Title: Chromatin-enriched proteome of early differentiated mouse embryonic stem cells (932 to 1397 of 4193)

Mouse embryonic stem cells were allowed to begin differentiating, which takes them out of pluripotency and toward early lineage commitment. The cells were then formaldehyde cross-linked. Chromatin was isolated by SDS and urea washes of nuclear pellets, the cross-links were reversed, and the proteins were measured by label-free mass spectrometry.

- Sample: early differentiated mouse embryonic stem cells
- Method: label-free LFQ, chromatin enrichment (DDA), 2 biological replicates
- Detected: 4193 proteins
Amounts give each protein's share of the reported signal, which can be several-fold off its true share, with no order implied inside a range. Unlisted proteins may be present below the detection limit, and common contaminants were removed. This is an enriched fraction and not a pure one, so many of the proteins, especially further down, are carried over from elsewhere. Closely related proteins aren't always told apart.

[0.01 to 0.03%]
gene	accession	description
1810009A15Rik	Q9D937	Uncharacterized protein C11orf98 homolog
Abce1	P61222	ATP-binding cassette sub-family E member 1
Add1	Q9QYC0	Alpha-adducin
Adh5	P28474	Alcohol dehydrogenase class-3
Agrn	A2ASQ1	Agrin
Akap8l	Q9R0L7	A-kinase anchor protein 8-like
Aldh2	P47738	Aldehyde dehydrogenase, mitochondrial
Anxa7	Q07076	Annexin A7
Arcn1	Q5XJY5	Coatomer subunit delta
Arvcf	P98203	Splicing regulator ARVCF
Atad2b	E9Q166	ATPase family, AAA domain containing 2B
Atad5	Q4QY64	ATPase family AAA domain-containing protein 5
Atf7ip	Q7TT18	Activating transcription factor 7-interacting protein 1
Blm	O88700	RecQ-like DNA helicase BLM
Brca1	P48754	Breast cancer type 1 susceptibility protein homolog
Brd1	G5E8P1	Bromodomain-containing protein 1
Brd7	O88665	Bromodomain-containing protein 7
Bud31	Q6PGH1	Protein BUD31 homolog
Calr	P14211	Calreticulin
Cand2	Q6ZQ73	Cullin-associated NEDD8-dissociated protein 2
Cbr1	P48758	Carbonyl reductase [NADPH] 1
Ccnk	O88874	Cyclin-K
Cd2bp2	Q9CWK3	CD2 antigen cytoplasmic tail-binding protein 2
Cdc16	Q8R349	Cell division cycle protein 16 homolog
Cdc37	Q61081	Hsp90 co-chaperone Cdc37
Cdca2	Q14B71	Cell division cycle-associated protein 2
Cdca8	Q8BHX3	Borealin
Cdk13	Q69ZA1	Cyclin-dependent kinase 13
Cggbp1	Q8BHG9	CGG triplet repeat-binding protein 1
Chlsn	Q9CXL3	Cholesin
Ckap5	A2AGT5	Cytoskeleton-associated protein 5
Clic4	Q9QYB1	Chloride intracellular channel protein 4
Cmas	Q99KK2	N-acylneuraminate cytidylyltransferase
Cmtr1	Q9DBC3	Cap-specific mRNA (nucleoside-2'-O-)-methyltransferase 1
Cnot1	Q6ZQ08	CCR4-NOT transcription complex subunit 1
Cntrob	Q8CB62	Centrobin
Col12a1	Q60847	Collagen alpha-1(XII) chain
Copb2	O55029	Coatomer subunit beta'
Copg1	Q9QZE5	Coatomer subunit gamma-1
Cpsf4	Q8BQZ5	Cleavage and polyadenylation specificity factor subunit 4
Csnk2b	P67871	Casein kinase II subunit beta
Ctbp1	O88712	C-terminal-binding protein 1
Ctdp1	Q7TSG2	RNA polymerase II subunit A C-terminal domain phosphatase
Cul1	Q9WTX6	Cullin-1
Cul3	Q9JLV5	Cullin-3
Cwc27	Q3TKY6	Spliceosome-associated protein CWC27 homolog
Cwf19l2	Q8BG79	CWF19-like protein 2
Dcaf13	Q6PAC3	DDB1- and CUL4-associated factor 13
Dctn1	O08788	Dynactin subunit 1
Ddx19a	Q61655	ATP-dependent RNA helicase DDX19A
Ddx41	Q91VN6	Probable ATP-dependent RNA helicase DDX41
Ddx49	Q4FZF3	Probable ATP-dependent RNA helicase DDX49
Dhx16	G3X8X0	Pre-mRNA-splicing factor ATP-dependent RNA helicase DHX16
Dnajb6	O54946	DnaJ homolog subfamily B member 6
Dnm2	P39054	Dynamin-2
Dnmt3b	O88509	DNA (cytosine-5)-methyltransferase 3B
Dppa2	Q9CWH0	Developmental pluripotency-associated protein 2
Dus3l	Q91XI1	tRNA-dihydrouridine(47) synthase [NAD(P)(+)]-like
E9QJY4	E9QJY4	
Eef1d	P57776	Elongation factor 1-delta
Eif3b	Q8JZQ9	Eukaryotic translation initiation factor 3 subunit B
Eif3c	Q8R1B4	Eukaryotic translation initiation factor 3 subunit C
Eif3d	O70194	Eukaryotic translation initiation factor 3 subunit D
Eif4g1	Q6NZJ6	Eukaryotic translation initiation factor 4 gamma 1
Elac2	Q80Y81	Zinc phosphodiesterase ELAC protein 2
Eloa	Q8CB77	Elongin-A
Emd	O08579	Emerin
Esd	Q9R0P3	S-formylglutathione hydrolase
Fhl1	P97447	Four and a half LIM domains protein 1
Fhl3	Q9R059	Four and a half LIM domains protein 3
Fkbp1a	P26883	Peptidyl-prolyl cis-trans isomerase FKBP1A
Fsaf1	Q8CIL4	40S small subunit processome assembly factor 1
Gnl3l	Q6PGG6	Guanine nucleotide-binding protein-like 3-like protein
Golga4	Q91VW5	Golgin subfamily A member 4
Gtf2e2	Q9D902	General transcription factor IIE subunit 2
Gtf2f2	Q8R0A0	General transcription factor IIF subunit 2
Gtf3c2	Q8BL74	General transcription factor 3C polypeptide 2
Gtf3c5	Q8R2T8	General transcription factor 3C polypeptide 5
H2ac20/Hist2h2aa1	Q64523	Histone H2A type 2-C
Heatr3	Q8BQM4	HEAT repeat-containing protein 3
Herc2	Q4U2R1	E3 ubiquitin-protein ligase HERC2
Hexim1	Q8R409	Protein HEXIM1
Hic1	Q9R1Y5	Hypermethylated in cancer 1 protein
Hip1	Q8VD75	Huntingtin-interacting protein 1
Hirip3	Q8BLH7	HIRA-interacting protein 3
Hpf1	Q8CFE2	Histone PARylation factor 1
Igf2bp3	Q9CPN8	Insulin-like growth factor 2 mRNA-binding protein 3
Imp3	Q921Y2	U3 small nucleolar ribonucleoprotein protein IMP3
Impact	O55091	Protein IMPACT
Impdh2	P24547	Inosine-5'-monophosphate dehydrogenase 2
Ipo4	Q8VI75	Importin-4
Ipo9	Q91YE6	Importin-9
Isy1	Q69ZQ2	Pre-mRNA-splicing factor ISY1 homolog
Itgb1	P09055	Integrin beta-1
Itsn1	Q9Z0R4	Intersectin-1
Iws1	Q8C1D8	Protein IWS1 homolog
Kat6b	Q8BRB7	Histone acetyltransferase KAT6B
Kdm2a	P59997	Lysine-specific demethylase 2A
Kdm5c	P41230	Lysine-specific demethylase 5C
Kifc1	Q9QWT9	Kinesin-like protein KIFC1
Knop1	Q9Z2Q2	Lysine-rich nucleolar protein 1
Kri1	Q8VDQ9	Protein KRI1 homolog
Krt18	P05784	Keratin, type I cytoskeletal 18
Krt8	P11679	Keratin, type II cytoskeletal 8
Lancl1	O89112	Glutathione S-transferase LANCL1
Lefty1/Lefty2	Q64280	Left-right determination factor 1
Lemd3	Q9WU40	Inner nuclear membrane protein Man1
Leng8	Q8CBY3	Leukocyte receptor cluster member 8 homolog
Lin28a	Q8K3Y3	Protein lin-28 homolog A
Lrpprc	Q6PB66	Leucine-rich PPR motif-containing protein, mitochondrial
Map4	P27546	Microtubule-associated protein 4
Mat2a	Q3THS6	S-adenosylmethionine synthase isoform type-2
Mcmbp	Q8R3C0	Mini-chromosome maintenance complex-binding protein
Mdh1	P14152	Malate dehydrogenase, cytoplasmic
Mocs3	A2BDX3	Adenylyltransferase and sulfurtransferase MOCS3
Mre11	Q61216	Double-strand break repair protein MRE11
Msn	P26041	Moesin
Mtap	Q9CQ65	S-methyl-5'-thioadenosine phosphorylase
Mtf2	Q02395	Metal-response element-binding transcription factor 2
Nap1l1	P28656	Nucleosome assembly protein 1-like 1
Napa	Q9DB05	Alpha-soluble NSF attachment protein
Nars1	Q8BP47	Asparagine--tRNA ligase, cytoplasmic
Nelfa	Q8BG30	Negative elongation factor A
Nelfb	Q8C4Y3	Negative elongation factor B
Nelfcd	Q922L6	Negative elongation factor D
Nelfe	P19426	Negative elongation factor E
Nip7	Q9CXK8	60S ribosome subunit biogenesis protein NIP7 homolog
Nle1	Q8VEJ4	Notchless protein homolog 1
Noc3l	Q8VI84	Nucleolar complex protein 3 homolog
Nol11	Q8BJW5	Nucleolar protein 11
Nom1	Q3UFM5	Nucleolar MIF4G domain-containing protein 1
Nop16	Q9CPT5	Nucleolar protein 16
Nop9	Q8BMC4	Nucleolar protein 9
Nsa2	Q9CR47	Ribosome biogenesis protein NSA2 homolog
Nsf	P46460	Vesicle-fusing ATPase
Nsrp1	Q5NCR9	Nuclear speckle splicing regulatory protein 1
Nudcd2	Q9CQ48	NudC domain-containing protein 2
Nup37	Q9CWU9	Nucleoporin Nup37
Nup58	Q8R332	Nucleoporin p58/p45
Nup98	Q6PFD9	Nuclear pore complex protein Nup98-Nup96
Nusap1	Q9ERH4	Nucleolar and spindle-associated protein 1
Orc3	Q9JK30	Origin recognition complex subunit 3
Orc4	O88708	Origin recognition complex subunit 4
Otub1	Q7TQI3	Ubiquitin thioesterase OTUB1
Paics	Q9DCL9	Bifunctional phosphoribosylaminoimidazole carboxylase/phosphoribosylaminoimidazole succinocarboxamide synthetase
Papola	Q61183	Poly(A) polymerase alpha
Parp2	O88554	Poly [ADP-ribose] polymerase 2
Patz1	Q5NBY9	POZ (BTB) and AT hook-containing zinc finger 1
Pcf11	G3X9Z4	Pre-mRNA cleavage complex 2 protein Pcf11
Pcolce	Q61398	Procollagen C-endopeptidase enhancer 1
Pdcd6ip	Q9WU78	Programmed cell death 6-interacting protein
Pdia4	P08003	Protein disulfide-isomerase A4
Pdia6	Q922R8	Protein disulfide-isomerase A6
Pfkl	P12382	ATP-dependent 6-phosphofructokinase, liver type
Phb2	O35129	Prohibitin-2
Phc1	Q64028	Polyhomeotic-like protein 1
Picalm	Q7M6Y3	Phosphatidylinositol-binding clathrin assembly protein
Pin1	Q9QUR7	Peptidyl-prolyl cis-trans isomerase NIMA-interacting 1
Plat	P11214	Tissue-type plasminogen activator
Plin3	Q9DBG5	Perilipin-3
Pnkp	Q9JLV6	Bifunctional polynucleotide phosphatase/kinase
Pold2	O35654	DNA polymerase delta subunit 2
Polr1b	P70700	DNA-directed RNA polymerase I subunit RPA2
Polr1g	Q76KJ5	DNA-directed RNA polymerase I subunit RPA34
Polr2e	Q80UW8	DNA-directed RNA polymerases I, II, and III subunit RPABC1
Pom121	Q8K3Z9	Nuclear envelope pore membrane protein POM 121
Ppil1	Q9D0W5	Peptidyl-prolyl cis-trans isomerase-like 1
Ppil2	Q9D787	RING-type E3 ubiquitin-protein ligase PPIL2
Ppil4	Q9CXG3	Peptidyl-prolyl cis-trans isomerase-like 4
Ppp1cb	P62141	Serine/threonine-protein phosphatase PP1-beta catalytic subunit
Ppp2r5d	Q91V89	Serine/threonine-protein phosphatase 2A 56 kDa regulatory subunit
Pqbp1	Q91VJ5	Polyglutamine-binding protein 1
Prc1	G3UWQ7	Protein regulator of cytokinesis 1
Prep	Q9QUR6	Prolyl endopeptidase
Prim2	P33610	DNA primase large subunit
Prpf38b	Q80SY5	Pre-mRNA-splicing factor 38B
Psat1	Q99K85	Phosphoserine aminotransferase
Psmc6	P62334	26S proteasome regulatory subunit 10B
Psmd11	Q8BG32	26S proteasome non-ATPase regulatory subunit 11
Psmd12	Q9D8W5	26S proteasome non-ATPase regulatory subunit 12
Ptbp2	Q91Z31	Polypyrimidine tract-binding protein 2
Ptbp3	Q8BHD7	Polypyrimidine tract-binding protein 3
Ptpn2	Q06180	Tyrosine-protein phosphatase non-receptor type 2
Pus7	Q91VU7	Pseudouridylate synthase 7 homolog
Pwp1	Q99LL5	Periodic tryptophan protein 1 homolog
Q5QNV3	Q5QNV3	
Qrich1	Q3UA37	Transcriptional regulator QRICH1
Racgap1	Q9WVM1	Rac GTPase-activating protein 1
Rars1	Q9D0I9	Arginine--tRNA ligase, cytoplasmic
Rbbp5	Q8BX09	Retinoblastoma-binding protein 5
Rbm4	Q8C7Q4	RNA-binding protein 4
Rbpms	Q9WVB0	RNA-binding protein with multiple splicing
Rcor2	Q8C796	REST corepressor 2
Rhoa	Q9QUI0	Transforming protein RhoA
Rpl17	Q9CPR4	Large ribosomal subunit protein uL22
Rpl19	P84099	Large ribosomal subunit protein eL19
Rpl22	P67984	Large ribosomal subunit protein eL22
Rpl26	P61255	Large ribosomal subunit protein uL24
Rpl30	P62889	Large ribosomal subunit protein eL30
Rpl32	P62911	Large ribosomal subunit protein eL32
Rpl7l1	Q9D8M4	Large ribosomal subunit protein uL30-like 1
Rpl8	P62918	Large ribosomal subunit protein uL2
Rpl9	P51410	Large ribosomal subunit protein uL6
Rplp0	P14869	Large ribosomal subunit protein uL10
Rps18	P62270	Small ribosomal subunit protein uS13
Rps6ka1	P18653	Ribosomal protein S6 kinase alpha-1
Rps7	P62082	Small ribosomal subunit protein eS7
Rrbp1	Q99PL5	Ribosome-binding protein 1
Rrp15	Q9CYX7	RRP15-like protein
Rrp7a	Q9D1C9	Ribosomal RNA-processing protein 7 homolog A
RTRAF	Q9CQE8	RNA transcription, translation and transport factor protein
Sap130	Q8BIH0	Histone deacetylase complex subunit SAP130
Sbno1	Q689Z5	Protein strawberry notch homolog 1
Setd1a	E9PYH6	Histone-lysine N-methyltransferase SETD1A
Setd2	E9Q5F9	Histone-lysine N-methyltransferase SETD2
Setx	A2AKX3	Probable helicase senataxin
Sf3a2	Q62203	Splicing factor 3A subunit 2
Sf3b6	P59708	Splicing factor 3B subunit 6
Sfn	O70456	14-3-3 protein sigma
Sfr1	Q8BP27	Swi5-dependent recombination DNA repair protein 1 homolog
Sgo2a	Q7TSY8	Shugoshin 2A
Skt	A2AQ25	Sickle tail protein
Slit2	Q9R1B9	Slit homolog 2 protein
Slu7	Q8BHJ9	Pre-mRNA-splicing factor SLU7
Smc6	Q924W5	Structural maintenance of chromosomes protein 6
Snrpc	Q62241	U1 small nuclear ribonucleoprotein C
Sox2	P48432	Transcription factor SOX-2
Spin1	Q61142	Spindlin-1
Spout1	Q3UHX9	28S rRNA (uridine-N(3))-methyltransferase
Srbd1	Q497V5	S1 RNA-binding domain-containing protein 1
Srfbp1	Q9CZ91	Serum response factor-binding protein 1
Srsf4	Q8VE97	Serine/arginine-rich splicing factor 4
Stat3	P42227	Signal transducer and activator of transcription 3
Strap	Q9Z1Z2	Serine-threonine kinase receptor-associated protein
Strbp	Q91WM1	Spermatid perinuclear RNA-binding protein
Sugp1	Q8CH02	SURP and G-patch domain-containing protein 1
Sulf1	Q8K007	Extracellular sulfatase Sulf-1
Sun2	Q8BJS4	SUN domain-containing protein 2
Taf15	Q8BQ46	TAF15 RNA polymerase II, TATA box binding protein (TBP)-associated factor
Tbl1x	Q9QXE7	F-box-like/WD repeat-containing protein TBL1X
Tcf20	Q9EPQ8	Transcription factor 20
Thoc5	Q8BKT7	THO complex subunit 5 homolog
Thop1	Q8C1A5	Thimet oligopeptidase
Thsd4	Q3UTY6	Thrombospondin type-1 domain-containing protein 4
Tial1	Q921W2	Nucleolysin TIAR
Tle3	Q08122	Transducin-like enhancer protein 3
Tle4	Q62441	Transducin-like enhancer protein 4
Tnpo3	Q6P2B1	Transportin-3
Tns1	E9Q0S6	Tensin-1
Tomm34	Q9CYG7	Mitochondrial import receptor subunit TOM34
Tpt1	P63028	Translationally-controlled tumor protein
Trir	Q9D735	Telomerase RNA component interacting RNase
Trmt1	Q3TX08	tRNA (guanine(26)-N(2))-dimethyltransferase
Tubb2a	Q7TMM9	Tubulin beta-2A chain
Txnl1	Q8CDN6	Thioredoxin-like protein 1
Ube2m	P61082	NEDD8-conjugating enzyme Ubc12
Ube2n	P61089	Ubiquitin-conjugating enzyme E2 N
Ube3a	O08759	Ubiquitin-protein ligase E3A
Ubxn7	Q6P5G6	UBX domain-containing protein 7
Usp34	Q6ZQ93	Ubiquitin carboxyl-terminal hydrolase 34
Utp25	Q8BTT6	U3 small nucleolar RNA-associated protein 25 homolog
Utp3	Q9JI13	Something about silencing protein 10
Utp4	Q8R2N2	U3 small nucleolar RNA-associated protein 4 homolog
Vars1	Q9Z1Q9	Valine--tRNA ligase
Wdr70	Q3TWF6	WD repeat-containing protein 70
Wdr74	Q8VCG3	WD repeat-containing protein 74
Wdr76	A6PWY4	WD repeat-containing protein 76
Wrnip1	Q91XU0	ATPase WRNIP1
Xpot	Q9CRT8	Exportin-T
Ybx1	P62960	Y-box-binding protein 1
Ywhah	P68510	14-3-3 protein eta
Zc3h13	E9Q784	Zinc finger CCCH domain-containing protein 13
Zcchc8	Q9CYA6	Zinc finger CCHC domain-containing protein 8
Zfp292	Q9Z2U2	Zinc finger protein 292
Zfp57	Q8C6P8	Zinc finger protein 57
Zfp62	Q8C827	Zinc finger protein 62
Znf106	O88466	Zinc finger protein 106
Znf219	Q6IQX8	Zinc finger protein 219
Znf281	Q99LI5	Zinc finger protein 281
Znf830	Q8R1N0	Zinc finger protein 830
Zscan4f	Q3URS2	Zinc finger and SCAN domain containing protein 4F

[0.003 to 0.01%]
symbol	accession	name
Acat2	Q8CAY6	Acetyl-CoA acetyltransferase, cytosolic
Aco2	Q99KI0	Aconitate hydratase, mitochondrial
Alkbh5	Q3TSG4	RNA demethylase ALKBH5
Anxa11	P97384	Annexin A11
Anxa5	P48036	Annexin A5
Arf1/Arf3/Arf2	P84078	ADP-ribosylation factor 1
Ass1	P16460	Argininosuccinate synthase
Atic	Q9CWJ9	Bifunctional purine biosynthesis protein ATIC
Bacc1	Q9DCT6	BPTF-associated chromatin complex component 1
Bccip	Q9CWI3	BRCA2 and CDKN1A-interacting protein
Bzw1	Q9CQC6	eIF5-mimic protein 2
Capza2	P47754	F-actin-capping protein subunit alpha-2
Ccdc12	Q8R344	Coiled-coil domain-containing protein 12
Ccdc6	D3YZP9	Coiled-coil domain-containing protein 6
Ccnh	Q61458	Cyclin-H
Cdc40	Q9DC48	Pre-mRNA-processing factor 17
Cdk9	Q99J95	Cyclin-dependent kinase 9
Cgnl1	Q6AW69	Cingulin-like protein 1
Chaf1b	Q9D0N7	Chromatin assembly factor 1 subunit B
Chd2	E9PZM4	Chromodomain-helicase-DNA-binding protein 2
Ciapin1	Q8WTY4	Anamorsin
Clint1	Q99KN9	Clathrin interactor 1
Cmpk1	Q9DBP5	UMP-CMP kinase
Cops2	P61202	COP9 signalosome complex subunit 2
Csde1	Q91W50	Cold shock domain-containing protein E1
Csnk1a1	Q8BK63	Casein kinase I isoform alpha
Csrp1	P97315	Cysteine and glycine-rich protein 1
Cttn	Q60598	Src substrate cortactin
Cux1	P53564	Homeobox protein cut-like 1
Cwf19l1	Q8CI33	CWF19-like protein 1
Cxxc1	Q9CWW7	CXXC-type zinc finger protein 1
Dctn2	Q99KJ8	Dynactin subunit 2
Dipk2a	Q3USZ8	Divergent protein kinase domain 2A
Dnajb1	Q9QYJ3	DnaJ homolog subfamily B member 1
Dtymk	P97930	Thymidylate kinase
Ect2	Q07139	Protein ECT2
Eif3e	P60229	Eukaryotic translation initiation factor 3 subunit E
Eif3l	Q8QZY1	Eukaryotic translation initiation factor 3 subunit L
Eif4e	P63073	Eukaryotic translation initiation factor 4E
Eif4g2	Q62448	Eukaryotic translation initiation factor 4 gamma 2
Eif6	O55135	Eukaryotic translation initiation factor 6
Ep300	B2RWS6	Histone acetyltransferase p300
Erc1	Q99MI1	ELKS/Rab6-interacting/CAST family member 1
Etf1	Q8BWY3	Eukaryotic peptide chain release factor subunit 1
Exosc9	Q9JHI7	Exosome complex component RRP45
Fermt2	Q8CIB5	Fermitin family homolog 2
G3bp1	P97855	Ras GTPase-activating protein-binding protein 1
Gabpa	Q00422	GA-binding protein alpha chain
Gipc1	Q9Z0G0	PDZ domain-containing protein GIPC1
Glg1	Q61543	Golgi apparatus protein 1
Golga3	P55937	Golgin subfamily A member 3
Gpatch4	Q3TFK5	G patch domain-containing protein 4
Gpatch8	A2A6A1	G patch domain-containing protein 8
Gps1	Q99LD4	COP9 signalosome complex subunit 1
Grb2	Q60631	Growth factor receptor-bound protein 2
Grwd1	Q810D6	Glutamate-rich WD repeat-containing protein 1
Gstm1	P10649	Glutathione S-transferase Mu 1
Gstm2	P15626	Glutathione S-transferase Mu 2
Hmgn1	P18608	Non-histone chromosomal protein HMG-14
Htatsf1	Q8BGC0	17S U2 SnRNP complex component HTATSF1
Hyou1	Q9JKR6	Hypoxia up-regulated protein 1
Idh1	O88844	Isocitrate dehydrogenase [NADP] cytoplasmic
Immt	Q8CAQ8	MICOS complex subunit Mic60
Imp4	Q8VHZ7	U3 small nucleolar ribonucleoprotein protein IMP4
IntS13	Q8QZV7	Integrator complex subunit 13
Ints6	Q6PCM2	Integrator complex subunit 6
Irf2bp1	Q8R3Y8	Interferon regulatory factor 2-binding protein 1
Isg20l2	Q3U1G5	Interferon-stimulated 20 kDa exonuclease-like 2
Kdm4c	Q8VCD7	Lysine-specific demethylase 4C
Kmt2b	O08550	Histone-lysine N-methyltransferase 2B
Kmt2d	Q6PDK2	Histone-lysine N-methyltransferase 2D
Kpna3	O35344	Importin subunit alpha-4
Leo1	Q5XJE5	RNA polymerase-associated protein LEO1
Lman1	Q9D0F3	Protein ERGIC-53
Lsm4	Q9QXA5	U6 snRNA-associated Sm-like protein LSm4
Mapre1	Q61166	Microtubule-associated protein RP/EB family member 1
Med12	A2AGH6	Mediator of RNA polymerase II transcription subunit 12
Med17	Q8VCD5	Mediator of RNA polymerase II transcription subunit 17
Med23	Q80YQ2	Mediator of RNA polymerase II transcription subunit 23
Mettl3	Q8C3P7	N(6)-adenosine-methyltransferase catalytic subunit METTL3
Mob1a/Mob1b	Q921Y0	MOB kinase activator 1A
Morf4l2	Q9R0Q4	Mortality factor 4-like protein 2
Mtpn	P62774	Myotrophin
Nans	Q99J77	N-acetylneuraminate-9-phosphate synthase
Nbn	Q9R207	Nibrin
Ncapd3	Q6ZQK0	Condensin-2 complex subunit D3
Ncbp2	Q9CQ49	Nuclear cap-binding protein subunit 2
Ncoa3	O09000	Nuclear receptor coactivator 3
Nfrkb	Q6PIJ4	Nuclear factor related to kappa-B-binding protein
Npepps	Q11011	Puromycin-sensitive aminopeptidase
Nub1	P54729	NEDD8 ultimate buster 1
Nup43	P59235	Nucleoporin Nup43
Orc2	Q60862	Origin recognition complex subunit 2
Orc5	Q9WUV0	Origin recognition complex subunit 5
Papss1	Q60967	Bifunctional 3'-phosphoadenosine 5'-phosphosulfate synthase 1
Paxbp1	P58501	PAX3- and PAX7-binding protein 1
Pcid2	Q8BFV2	PCI domain-containing protein 2
Pcnt	P48725	Pericentrin
Pcyt1a	P49586	Choline-phosphate cytidylyltransferase A
Pdcd4	Q61823	Programmed cell death protein 4
Pgls	Q9CQ60	6-phosphogluconolactonase
Phf14	Q9D4H9	PHD finger protein 14
Phf2	Q9WTU0	Lysine-specific demethylase PHF2
Phf5a	P83870	PHD finger-like domain-containing protein 5A
Pola2	P33611	DNA polymerase alpha subunit B
Polr1e	Q8K202	DNA-directed RNA polymerase I subunit RPA49
Pphln1	Q8K2H1	Periphilin-1
Ppih	Q9D868	Peptidyl-prolyl cis-trans isomerase H
Ppp2ca	P63330	Serine/threonine-protein phosphatase 2A catalytic subunit alpha isoform
Prcc	Q9EQC8	Papillary Renal Cell carcinoma (Translocation-associated)
Prr12	E9PYL2	Proline-rich protein 12
Psmc4	P54775	26S proteasome regulatory subunit 6B
Psmd13	Q9WVJ2	26S proteasome non-ATPase regulatory subunit 13
Psme3ip1	Q91WE2	PSME3-interacting protein
Psmg1	Q9JK23	Proteasome assembly chaperone 1
Pus1	Q9WU56	Pseudouridylate synthase 1 homolog
Pwwp3a	Q6DID5	PWWP domain-containing DNA repair factor 3A
Pygb	Q8CI94	Glycogen phosphorylase, brain form
Rai1	Q61818	Retinoic acid-induced protein 1
Rai14	Q9EP71	Ankycorbin
Rbfox2/Rbfox1	Q8BP71	RNA binding protein fox-1 homolog 2
Rbm33	Q9CXK9	RNA-binding protein 33
Rbpms2	Q8VC52	RNA-binding protein with multiple splicing 2
Rbx1	P62878	E3 ubiquitin-protein ligase RBX1
Riox2	Q8CD15	Ribosomal oxygenase 2
Rpa2	Q62193	Replication protein A 32 kDa subunit
Rpl10/Rpl10l	Q6ZWV3	Large ribosomal subunit protein uL16
Rpl12	P35979	Large ribosomal subunit protein uL11
Rpl13a	P19253	Large ribosomal subunit protein uL13
Rpl21	O09167	Large ribosomal subunit protein eL21
Rpl28	P41105	Large ribosomal subunit protein eL28
Rpl34	Q9D1R9	Large ribosomal subunit protein eL34
Rps12	P63323	Small ribosomal subunit protein eS12
Rrp8	Q9DB85	Ribosomal RNA-processing protein 8
Rtf2	Q99K95	Replication termination factor 2
Rybp	Q8CCI5	RING1 and YY1-binding protein
Sall1	Q9ER74	Sal-like protein 1
Sap30bp	Q02614	SAP30-binding protein
Seh1l	Q8R2U0	Nucleoporin SEH1
Septin2	P42208	Septin-2
Serbp1	Q9CY58	SERPINE1 mRNA-binding protein 1
Setdb1	O88974	Histone-lysine N-methyltransferase SETDB1
Sfswap	Q3USH5	Splicing factor, suppressor of white-apricot homolog
Sin3b	Q62141	Paired amphipathic helix protein Sin3b
Sirt1	Q923E4	NAD-dependent protein deacetylase sirtuin-1
Slc4a1ap	E9PX68	Solute carrier family 4 (anion exchanger), member 1, adaptor protein
Snrpb2	Q9CQI7	U2 small nuclear ribonucleoprotein B''
Snrpe	P62305	Small nuclear ribonucleoprotein E
Sp1	O89090	Transcription factor Sp1
Srek1	Q8BZX4	Splicing regulatory glutamine/lysine-rich protein 1
Sri	Q6P069	Sorcin
Ssu72	Q9CY97	RNA polymerase II subunit A C-terminal domain phosphatase SSU72
Stambpl1	Q76N33	AMSH-like protease
Stmn1	P54227	Stathmin
Stn1	Q8K2X3	CST complex subunit STN1
Taf6	Q62311	Transcription initiation factor TFIID subunit 6
Tcea3	P23881	Transcription elongation factor A protein 3
Terf2ip	Q91VL8	Telomeric repeat-binding factor 2-interacting protein 1
Tmem214	Q8BM55	Transmembrane protein 214
Tns3	Q5SSZ5	Tensin-3
Topbp1	Q6ZQF0	DNA topoisomerase 2-binding protein 1
Trap1	Q9CQN1	Heat shock protein 75 kDa, mitochondrial
Trip11	E9Q512	Thyroid hormone receptor interactor 11
Trmt2a	Q8BNV1	tRNA (uracil-5-)-methyltransferase homolog A
Trnt1	Q8K1J6	CCA tRNA nucleotidyltransferase 1, mitochondrial
Tufm	Q8BFR5	Elongation factor Tu, mitochondrial
Ube2v1	Q9CZY3	Ubiquitin-conjugating enzyme E2 variant 1
Ubr4	A2AN08	E3 ubiquitin-protein ligase UBR4
Uchl1	Q9R0P9	Ubiquitin carboxyl-terminal hydrolase isozyme L1
Umps	P13439	Uridine 5'-monophosphate synthase
Usp14	Q9JMA1	Ubiquitin carboxyl-terminal hydrolase 14
Usp36	B1AQJ2	Ubiquitin carboxyl-terminal hydrolase 36
Utp11	Q9CZJ1	Probable U3 small nucleolar RNA-associated protein 11
Vdac1	Q60932	Non-selective voltage-gated ion channel VDAC1
Wac	Q924H7	WW domain-containing adapter protein with coiled-coil
Yars1	A2A7S7	Tyrosine--tRNA ligase
Ythdc1	E9Q5K9	YTH domain-containing protein 1
Yy1	Q00899	Transcriptional repressor protein YY1
Zdbf2	Q5SS00	DBF4-type zinc finger-containing protein 2 homolog
Zeb2	Q9R0G7	Zinc finger E-box-binding homeobox 2
Zhx2	Q8C0C0	Zinc fingers and homeoboxes protein 2
Zmat2	Q9CPW7	Zinc finger matrin-type protein 2
Zmym3	Q9JLM4	Zinc finger MYM-type protein 3
Znf532	Q6NXK2	Zinc finger protein 532
Znf568	E9PYI1	Zinc finger protein 568